Arabidopsis thaliana PBF1 (Proteasome subunit beta type-1)

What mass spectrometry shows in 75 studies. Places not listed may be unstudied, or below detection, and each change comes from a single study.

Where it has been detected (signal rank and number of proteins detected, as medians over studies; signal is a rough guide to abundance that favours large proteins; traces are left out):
embryo | no. 160 of 1900 (1 study)
leaf epidermis (Arabidopsis thaliana with Fusarium graminearum) | no. 350 of 3600 (1 study)
cell suspension culture | no. 420 of 4800 (1 study)
leaf epidermis | no. 370 of 3700 (1 study)
dry seed | no. 370 of 2800 (1 study)
root | no. 500 of 4800 (7 studies, 180 to 940)
mature pollen | no. 450 of 3700 (1 study)
leaf trichomes | no. 250 of 940 (1 study)
cultured cells | no. 490 of 3500 (3 studies, 380 to 620)
seed | no. 370 of 1400 (3 studies, 350 to 470)
seedling | no. 630 of 3900 (20 studies, middle half 480 to 900)
shoot | no. 660 of 4100 (6 studies, 220 to 1900)
whole plant | no. 710 of 4600 (5 studies, 530 to 1100)
rosette | no. 550 of 2500 (5 studies, 490 to 650)
leaf | no. 600 of 2500 (15 studies, middle half 480 to 780)
seedling (Arabidopsis thaliana with Actinacidiphila bryophytorum) | no. 890 of 2400 (1 study)
seedling (Arabidopsis thaliana with Actinacidiphila cocklensis) | no. 900 of 2400 (1 study)

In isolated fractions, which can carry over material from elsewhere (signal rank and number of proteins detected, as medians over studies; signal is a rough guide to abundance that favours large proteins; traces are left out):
cell suspension culture, soluble fraction | no. 180 of 6000 (1 study)
seed, monosomes | no. 480 of 6300 (1 study)
hypocotyl, cytosol | no. 330 of 2900 (1 study)
leaf, cell wall | no. 370 of 2300 (1 study)
leaf apoplast, apoplastic fluid | no. 330 of 1800 (1 study)
leaf apoplast, apoplastic fluid (Arabidopsis thaliana with Albugo laibachii) | no. 380 of 2000 (1 study)
leaf apoplast, apoplastic fluid (Arabidopsis thaliana with Albugo candida) | no. 460 of 2000 (1 study)
leaf, membranes | no. 670 of 2600 (1 study)
seed, polysomes | no. 970 of 5300 (1 study)
inflorescence, nuclei-enriched extract | no. 900 of 3200 (1 study)

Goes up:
apoplastic cell wall-associated proteins extracted with CaCl2 from rosettes of Arabidopsis thaliana accession Col-0 | cold acclimation vs non-acclimated | 1.5x (n=4)
seeds of Arabidopsis thaliana accession Cvi-0 vs seeds of Arabidopsis thaliana accession Col-0 | Cvi-0 vs Col-0, imbibed seeds, monosomal fraction | 3.4x (n=3)
seeds of Arabidopsis thaliana accession Cvi-0 vs seeds of Arabidopsis thaliana accession Col-0 | Cvi-0 vs Col-0, imbibed seeds, polysomal fraction | 3.1x (n=3)

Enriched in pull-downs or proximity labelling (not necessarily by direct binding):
affinity purifications from Arabidopsis thaliana seedlings | PAG1 pull-down vs untagged Col-0 control, both without ATP | 480x (n=3)
affinity purifications from Arabidopsis thaliana seedlings | RPT4a pull-down vs untagged Col-0 control, both without ATP | 35x (n=3)
affinity purifications from Arabidopsis thaliana seedlings | RPT4b pull-down vs untagged Col-0 control, both without ATP | 21x (n=3)
affinity purifications from Arabidopsis thaliana seedlings | PAG1 pull-down vs untagged Col-0 control, both with ATP | 110x (n=3)
affinity purifications from Arabidopsis thaliana seedlings | RPT4a pull-down vs untagged Col-0 control, both with ATP | 73x (n=3)
anti-HA immunoprecipitates from Arabidopsis thaliana seedlings | 3HA-FBW2 pull-down vs Col-0 control | 15x (n=4)
anti-HA immunoprecipitates from Arabidopsis thaliana seedlings | 3HA-FBW2 pull-down in ago1-27 mutant vs Col-0 control | 15x (n=4)
anti-GFP pull-downs from Arabidopsis thaliana seedlings | GFP-FREE1 pull-down vs GFP alone | quantified only in GFP-FREE1 (n=3)
anti-GFP pull-downs from 7-day-old Arabidopsis thaliana seedlings expressing AP-3β-GFP vs anti-GFP pull-downs from 7-day-old Arabidopsis thaliana seedlings expressing GFP | AP-3β-GFP pull-down vs GFP alone | quantified only in AP-3β-GFP (n=2)

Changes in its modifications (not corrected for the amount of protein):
K214 ubiquitination (K-ε-GG) (P42742): 10-day-old Arabidopsis thaliana seedlings | dexamethasone (10 µM, 6 h, VND7 induction) vs mock, in VND7-VP16-GR line | 2.1x higher (n=4)